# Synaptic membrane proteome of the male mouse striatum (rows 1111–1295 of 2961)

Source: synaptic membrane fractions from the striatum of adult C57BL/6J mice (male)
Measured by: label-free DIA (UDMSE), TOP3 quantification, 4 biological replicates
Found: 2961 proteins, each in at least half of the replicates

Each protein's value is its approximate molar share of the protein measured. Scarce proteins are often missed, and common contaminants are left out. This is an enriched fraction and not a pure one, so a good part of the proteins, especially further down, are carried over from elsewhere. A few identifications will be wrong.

Arf5 (ADP-ribosylation factor 5): 0.024%, annotated in: Golgi and cytoplasm; Scn1a (Sodium channel protein type 1 subunit alpha): 0.024%, annotated in: cell membrane; Rpl36a (Large ribosomal subunit protein eL42): 0.024%, annotated in: cytoplasm; Cask (Peripheral plasma membrane protein CASK): 0.023%, annotated in: nucleus and cytoplasm; Fam210a (Protein FAM210A): 0.023%, annotated in: membrane and mitochondrion; Pcmt1 (Protein-L-isoaspartate(D-aspartate) O-methyltransferase): 0.023%, annotated in: cytoplasm and cytosol; Scamp5 (Secretory carrier-associated membrane protein 5): 0.023%, annotated in: cell membrane and Golgi; Cacna2d2 (Voltage-dependent calcium channel subunit alpha-2/delta-2): 0.023%, annotated in: membrane; Cdk5rap2 (CDK5 regulatory subunit-associated protein 2): 0.023%, annotated in: cytoplasm and cytoskeleton; Naxe (NAD(P)H-hydrate epimerase): 0.023%, annotated in: mitochondrion and secreted; Actr1b (Beta-centractin): 0.023%, annotated in: cytoplasm and cytoskeleton; Rgs7 (Regulator of G-protein signaling 7): 0.023%, annotated in: cytoplasm and cytosol; Kcnd2 (A-type voltage-gated potassium channel KCND2): 0.023%, annotated in: cell membrane and cell projection; Agpat1 (1-acyl-sn-glycerol-3-phosphate acyltransferase alpha): 0.023%, annotated in: endoplasmic reticulum; Snta1 (Alpha-1-syntrophin): 0.023%, annotated in: cell membrane and sarcolemma; Grm7 (Metabotropic glutamate receptor 7): 0.023%, annotated in: cell membrane; Ppp3cb (Serine/threonine-protein phosphatase 2B catalytic subunit beta isoform): 0.023%, annotated in: cytoplasm.
Tomm7 (Mitochondrial import receptor subunit TOM7 homolog): 0.023%, annotated in: mitochondrion; Clasp1 (CLIP-associating protein 1): 0.023%, annotated in: cytoplasm and cytoskeleton; Scn9a (Sodium channel protein type 9 subunit alpha): 0.023%, annotated in: cell membrane and cell projection; Qrsl1 (Glutamyl-tRNA(Gln) amidotransferase subunit A, mitochondrial): 0.023%, annotated in: mitochondrion; Polq (DNA polymerase theta): 0.023%, annotated in: nucleus and chromosome; Slc2a1 (Solute carrier family 2, facilitated glucose transporter member 1): 0.023%, annotated in: cell membrane and photoreceptor inner segment; Kpnb1 (Importin subunit beta-1): 0.023%, annotated in: cytoplasm and nucleus; Uqcc2 (Ubiquinol-cytochrome c reductase complex assembly factor 2): 0.023%, annotated in: mitochondrion; Btbd17 (BTB/POZ domain-containing protein 17): 0.023%, annotated in: secreted; Anxa6 (Annexin A6): 0.023%, annotated in: cytoplasm and melanosome; Gsn (Gelsolin): 0.023%, annotated in: cytoplasm and cytoskeleton; Tdrkh (Tudor and KH domain-containing protein): 0.023%, annotated in: cytoplasm and mitochondrion; Dnajc6 (Auxilin): 0.023%, annotated in: cytoplasmic vesicle and clathrin-coated vesicle; Coa3 (Cytochrome c oxidase assembly factor 3 homolog, mitochondrial): 0.023%, annotated in: mitochondrion; Vat1l (Synaptic vesicle membrane protein VAT-1 homolog-like): 0.023%; Src (Proto-oncogene tyrosine-protein kinase Src): 0.023%, annotated in: cell membrane and mitochondrion; Triobp (TRIO and F-actin-binding protein): 0.023%, annotated in: nucleus and cytoplasm.
Gna13 (Guanine nucleotide-binding protein subunit alpha-13): 0.023%, annotated in: membrane and melanosome; Begain (Brain-enriched guanylate kinase-associated protein): 0.023%, annotated in: cytoplasm and membrane; Calu (Calumenin): 0.023%, annotated in: endoplasmic reticulum and Golgi; Plxna4 (Plexin-A4): 0.022%, annotated in: cell membrane; Atp6ap2 (Renin receptor): 0.022%, annotated in: endoplasmic reticulum and lysosome; Rab39b (Ras-related protein Rab-39B): 0.022%, annotated in: cell membrane and cytoplasmic vesicle membrane; Timm9 (Mitochondrial import inner membrane translocase subunit Tim9): 0.022%, annotated in: mitochondrion; Mcat (Malonyl-CoA-acyl carrier protein transacylase, mitochondrial): 0.022%, annotated in: mitochondrion; Hsd17b12 (Very-long-chain 3-oxoacyl-CoA reductase): 0.022%, annotated in: endoplasmic reticulum; Erlin2 (Erlin-2): 0.022%, annotated in: endoplasmic reticulum; Pmpca (Mitochondrial-processing peptidase subunit alpha): 0.022%, annotated in: mitochondrion; Rab8b (Ras-related protein Rab-8B): 0.022%, annotated in: cell membrane and cytoplasmic vesicle; Tcerg1 (Transcription elongation regulator 1): 0.022%, annotated in: nucleus; Dlgap1 (Disks large-associated protein 1): 0.022%, annotated in: cell membrane and postsynaptic density; Ddx1 (ATP-dependent RNA helicase DDX1): 0.022%, annotated in: nucleus and cytoplasm; Chd8 (Chromodomain-helicase-DNA-binding protein 8): 0.022%, annotated in: nucleus; Oat (Ornithine aminotransferase, mitochondrial): 0.022%, annotated in: mitochondrion.
Hspa4l (Heat shock 70 kDa protein 4L): 0.022%, annotated in: cytoplasm and nucleus; Dnajb11 (DnaJ homolog subfamily B member 11): 0.022%, annotated in: endoplasmic reticulum; Cds2 (Phosphatidate cytidylyltransferase 2): 0.022%, annotated in: endoplasmic reticulum; Eppk1 (Epiplakin): 0.022%, annotated in: cytoplasm and cytoskeleton; Septin9 (Septin-9): 0.022%, annotated in: cytoplasm and cytoskeleton; Tomm40l (Mitochondrial import receptor subunit TOM40B): 0.022%, annotated in: mitochondrion; Slc30a9 (Proton-coupled zinc antiporter SLC30A9, mitochondrial): 0.022%, annotated in: mitochondrion and nucleus; Myh11 (Myosin-11): 0.022%, annotated in: melanosome and cytoplasm; Trap1 (Heat shock protein 75 kDa, mitochondrial): 0.022%, annotated in: mitochondrion; Acadm (Medium-chain specific acyl-CoA dehydrogenase, mitochondrial): 0.022%, annotated in: mitochondrion; Mtfr1l (Mitochondrial fission regulator 1-like): 0.022%, annotated in: mitochondrion; Rapgef4 (Rap guanine nucleotide exchange factor 4): 0.022%, annotated in: cytoplasm and membrane; Ezr (Ezrin): 0.022%, annotated in: apical cell membrane and cell projection; Hnrnph2 (Heterogeneous nuclear ribonucleoprotein H2): 0.022%, annotated in: nucleus and nucleoplasm; Slc4a8 (Electroneutral sodium bicarbonate exchanger 1): 0.022%, annotated in: cell membrane and apical cell membrane; Cpt1a (Carnitine O-palmitoyltransferase 1, liver isoform): 0.022%, annotated in: mitochondrion; Acsl1 (Long-chain-fatty-acid--CoA ligase 1): 0.022%, annotated in: mitochondrion and peroxisome.
Pitpnm2 (Membrane-associated phosphatidylinositol transfer protein 2): 0.022%, annotated in: endomembrane system and cytoplasm; Rps17 (Small ribosomal subunit protein eS17): 0.022%, annotated in: cytoplasm and nucleus; Spef2 (Sperm flagellar protein 2): 0.022%, annotated in: cell projection and cilium; Ankrd11 (Ankyrin repeat domain-containing protein 11): 0.022%, annotated in: nucleus; Rpl35 (Large ribosomal subunit protein uL29): 0.022%, annotated in: cytoplasm; Psmb4 (Proteasome subunit beta type-4): 0.022%, annotated in: cytoplasm and nucleus; Cacng3 (Voltage-dependent calcium channel gamma-3 subunit): 0.022%, annotated in: membrane; Abhd16a (Phosphatidylserine lipase ABHD16A): 0.022%, annotated in: membrane; Apoe (Apolipoprotein E): 0.021%, annotated in: secreted and extracellular space; Otub1 (Ubiquitin thioesterase OTUB1): 0.021%, annotated in: cytoplasm; Grm2 (Metabotropic glutamate receptor 2): 0.021%, annotated in: cell membrane and synapse; L2hgdh (L-2-hydroxyglutarate dehydrogenase, mitochondrial): 0.021%, annotated in: mitochondrion; Hnrnpa0 (Heterogeneous nuclear ribonucleoprotein A0): 0.021%, annotated in: nucleus; Atl2 (Atlastin-2): 0.021%, annotated in: endoplasmic reticulum; Nars1 (Asparagine--tRNA ligase, cytoplasmic): 0.021%, annotated in: cytoplasm; Lama1 (Laminin subunit alpha-1): 0.021%, annotated in: secreted and extracellular space; Surf1 (Surfeit locus protein 1): 0.021%, annotated in: mitochondrion.
Trio (Triple functional domain protein): 0.021%, annotated in: cytoplasm and cell projection; Agpat5 (1-acyl-sn-glycerol-3-phosphate acyltransferase epsilon): 0.021%, annotated in: endoplasmic reticulum and nucleus; Aldh1a1 (Aldehyde dehydrogenase 1A1): 0.021%, annotated in: cytoplasm and cytosol; Ehd4 (EH domain-containing protein 4): 0.021%, annotated in: early endosome membrane and recycling endosome membrane; Wars1 (Tryptophan--tRNA ligase, cytoplasmic): 0.021%, annotated in: cytoplasm; Cep85 (Centrosomal protein of 85 kDa): 0.021%, annotated in: cytoplasm and cytoskeleton; Slc7a14 (Solute carrier family 7 member 14): 0.021%, annotated in: lysosome; Pcbp2 (Poly(rC)-binding protein 2): 0.021%, annotated in: nucleus and cytoplasm; Nap1l1 (Nucleosome assembly protein 1-like 1): 0.021%, annotated in: nucleus and cytoplasm; Dync1i1 (Cytoplasmic dynein 1 intermediate chain 1): 0.021%, annotated in: cytoplasm and chromosome; Kcna1 (Potassium voltage-gated channel subfamily A member 1): 0.021%, annotated in: cell membrane and cell projection; Ssr1 (Translocon-associated protein subunit alpha): 0.021%, annotated in: endoplasmic reticulum; Ogt (UDP-N-acetylglucosamine--peptide N-acetylglucosaminyltransferase 110 kDa subunit): 0.021%, annotated in: cytoplasm and nucleus; Adgrl1 (Adhesion G protein-coupled receptor L1): 0.021%, annotated in: cell membrane and cell projection; Csnk2a1 (Casein kinase II subunit alpha): 0.021%, annotated in: nucleus; Dnah2 (Dynein axonemal heavy chain 2): 0.021%, annotated in: cytoplasm and cytoskeleton; Prkar2a (cAMP-dependent protein kinase type II-alpha regulatory subunit): 0.021%, annotated in: cytoplasm and cell membrane.
Celsr1 (Cadherin EGF LAG seven-pass G-type receptor 1): 0.021%, annotated in: cell membrane; Opa3 (Optic atrophy 3 protein homolog): 0.021%, annotated in: mitochondrion; Apmap (Adipocyte plasma membrane-associated protein): 0.021%, annotated in: membrane; Adck1 (AarF domain-containing protein kinase 1): 0.021%, annotated in: mitochondrion; Eif4a2 (Eukaryotic initiation factor 4A-II): 0.021%; Acaca (Acetyl-CoA carboxylase 1): 0.021%, annotated in: cytoplasm and cytosol; Kctd16 (BTB/POZ domain-containing protein KCTD16): 0.021%, annotated in: presynaptic cell membrane and postsynaptic cell membrane; Myh6 (Myosin-6): 0.021%, annotated in: cytoplasm and myofibril; Phyhipl (Phytanoyl-CoA hydroxylase-interacting protein-like): 0.021%; Arl8b (ADP-ribosylation factor-like protein 8B): 0.021%, annotated in: late endosome membrane and lysosome; Surf4 (Surfeit locus protein 4): 0.021%, annotated in: endoplasmic reticulum and Golgi; Mki67 (Proliferation marker protein Ki-67): 0.021%, annotated in: chromosome and nucleus; H1-0 (Histone H1.0): 0.021%, annotated in: nucleus and chromosome; Stk39 (STE20/SPS1-related proline-alanine-rich protein kinase): 0.021%, annotated in: cytoplasm and nucleus; Cdc37 (Hsp90 co-chaperone Cdc37): 0.02%, annotated in: cytoplasm; Abca13 (ATP-binding cassette sub-family A member 13): 0.02%, annotated in: cytoplasmic vesicle membrane; Esd (S-formylglutathione hydrolase): 0.02%, annotated in: cytoplasm and cytoplasmic vesicle.
Gpd1 (Glycerol-3-phosphate dehydrogenase [NAD(+)], cytoplasmic): 0.02%, annotated in: cytoplasm; Gpx4 (Phospholipid hydroperoxide glutathione peroxidase GPX4): 0.02%, annotated in: mitochondrion and cytoplasm; Dhodh (Dihydroorotate dehydrogenase (quinone), mitochondrial): 0.02%, annotated in: mitochondrion; Endod1 (Endonuclease domain-containing 1 protein): 0.02%, annotated in: secreted; Tln1 (Talin-1): 0.02%, annotated in: cell projection and ruffle membrane; Tmx3 (Protein disulfide-isomerase TMX3): 0.02%, annotated in: endoplasmic reticulum; Ttc7b (Tetratricopeptide repeat protein 7B): 0.02%, annotated in: cytoplasm and cytosol; Prrt3 (Proline-rich transmembrane protein 3): 0.02%, annotated in: membrane; Dync1li2 (Cytoplasmic dynein 1 light intermediate chain 2): 0.02%, annotated in: cytoplasm and cytoskeleton; Dsp (Desmoplakin): 0.02%, annotated in: cell junction and desmosome; Shisa9 (Protein shisa-9): 0.02%, annotated in: cell projection and dendritic spine membrane; Tanc2 (Protein TANC2): 0.02%, annotated in: cell projection and dendritic spine; Madd (MAP kinase-activating death domain protein): 0.02%, annotated in: cell membrane and cytoplasm; Atl3 (Atlastin-3): 0.02%, annotated in: endoplasmic reticulum; Rbm25 (RNA-binding protein 25): 0.02%, annotated in: nucleus and cytoplasm; Hsd17b8 ((3R)-3-hydroxyacyl-CoA dehydrogenase): 0.02%, annotated in: mitochondrion; Sdr39u1 (Epimerase family protein SDR39U1): 0.02%.
Tpr (Nucleoprotein TPR): 0.02%, annotated in: nucleus and nuclear pore complex; Nrcam (Neuronal cell adhesion molecule): 0.02%, annotated in: cell membrane and cell projection; Mtor (Serine/threonine-protein kinase mTOR): 0.02%, annotated in: lysosome and endoplasmic reticulum; Ndufs6 (NADH dehydrogenase [ubiquinone] iron-sulfur protein 6, mitochondrial): 0.02%, annotated in: mitochondrion; Cep152 (Centrosomal protein of 152 kDa): 0.02%, annotated in: cytoplasm and cytoskeleton; Eif4a1 (Eukaryotic initiation factor 4A-I): 0.02%, annotated in: cytoplasm and perinuclear region; Dbt (Lipoamide acyltransferase component of branched-chain alpha-keto acid dehydrogenase complex, mitochondrial): 0.02%, annotated in: mitochondrion; Ptn (Pleiotrophin): 0.02%, annotated in: secreted; Dip2b (Disco-interacting protein 2 homolog B): 0.02%, annotated in: cell projection and dendrite; Homer3 (Homer protein homolog 3): 0.02%, annotated in: cytoplasm and postsynaptic density; Cacnb1 (Voltage-dependent L-type calcium channel subunit beta-1): 0.02%, annotated in: cell membrane and sarcolemma; Brsk1 (Serine/threonine-protein kinase BRSK1): 0.02%, annotated in: cytoplasm and nucleus; Aldh4a1 (Delta-1-pyrroline-5-carboxylate dehydrogenase, mitochondrial): 0.02%, annotated in: mitochondrion; Rdx (Radixin): 0.02%, annotated in: cell membrane and cytoplasm; Camk4 (Calcium/calmodulin-dependent protein kinase type IV): 0.02%, annotated in: cytoplasm and nucleus; Rpl10a (Large ribosomal subunit protein uL1): 0.02%, annotated in: cytoplasm; Rps15a (Small ribosomal subunit protein uS8): 0.02%, annotated in: cytoplasm and nucleus.
Slc25a13 (Electrogenic aspartate/glutamate antiporter SLC25A13, mitochondrial): 0.02%, annotated in: mitochondrion; Espl1 (Separin): 0.02%, annotated in: cytoplasm and nucleus; Acsf3 (Malonate--CoA ligase ACSF3, mitochondrial): 0.02%, annotated in: mitochondrion; Ass1 (Argininosuccinate synthase): 0.02%, annotated in: cytoplasm and cytosol; Cnnm2 (Metal transporter CNNM2): 0.02%, annotated in: cell membrane; Cacna1a (Voltage-dependent P/Q-type calcium channel subunit alpha-1A): 0.02%, annotated in: cell membrane; Map6d1 (MAP6 domain-containing protein 1): 0.02%, annotated in: Golgi and cytoplasm; Rpl34 (Large ribosomal subunit protein eL34): 0.02%, annotated in: cytoplasm and cytosol; Aqp4 (Aquaporin-4): 0.02%, annotated in: cell membrane and basolateral cell membrane; Slc12a2 (Solute carrier family 12 member 2): 0.02%, annotated in: basolateral cell membrane; Adcy9 (Adenylate cyclase type 9): 0.02%, annotated in: cell membrane; Rock2 (Rho-associated protein kinase 2): 0.019%, annotated in: cytoplasm and cell membrane; Fabp7 (Fatty acid-binding protein, brain): 0.019%, annotated in: cytoplasm; Lrrc57 (Leucine-rich repeat-containing protein 57): 0.019%, annotated in: membrane; Get3 (ATPase GET3): 0.019%, annotated in: cytoplasm and endoplasmic reticulum; Slc25a10 (Mitochondrial dicarboxylate carrier): 0.019%, annotated in: mitochondrion; Uggt1 (UDP-glucose:glycoprotein glucosyltransferase 1): 0.019%, annotated in: endoplasmic reticulum.
Psmc1 (26S proteasome regulatory subunit 4): 0.019%, annotated in: cytoplasm and nucleus; Arf6 (ADP-ribosylation factor 6): 0.019%, annotated in: cytoplasm and cytosol; Wdr37 (WD repeat-containing protein 37): 0.019%, annotated in: cytoplasm and nucleus; Marchf5 (E3 ubiquitin-protein ligase MARCHF5): 0.019%, annotated in: mitochondrion and endoplasmic reticulum; Rps9 (Small ribosomal subunit protein uS4): 0.019%, annotated in: cytoplasm and nucleus; Dlgap4 (Disks large-associated protein 4): 0.019%, annotated in: membrane; Lrrc59 (Leucine-rich repeat-containing protein 59): 0.019%, annotated in: microsome membrane and endoplasmic reticulum; Eloc (Elongin-C): 0.019%, annotated in: nucleus; Dock10 (Dedicator of cytokinesis protein 10): 0.019%, annotated in: nucleus and cytoplasm; Fam163b (Protein FAM163B): 0.019%, annotated in: membrane; Pck2 (Phosphoenolpyruvate carboxykinase [GTP], mitochondrial): 0.019%, annotated in: mitochondrion; Sclt1 (Sodium channel and clathrin linker 1): 0.019%, annotated in: cytoplasm and cytoskeleton; Aars1 (Alanine--tRNA ligase, cytoplasmic): 0.019%, annotated in: cytoplasm and nucleus; H1-5 (Histone H1.5): 0.019%, annotated in: nucleus and chromosome; Hivep2 (Transcription factor HIVEP2): 0.019%, annotated in: nucleus.